Title: Mus musculus Defa42 (Defensin, alpha, 42) [D3YX03]

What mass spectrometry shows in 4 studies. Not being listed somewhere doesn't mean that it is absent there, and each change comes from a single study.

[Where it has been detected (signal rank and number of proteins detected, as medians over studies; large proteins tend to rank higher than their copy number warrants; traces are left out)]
colon contents	#6 of 21 (1 study)
small intestine epithelium	#930 of 4900 (1 study)
ileum	#1300 of 6100 (1 study)
intestine	#4500 of 8000 (1 study)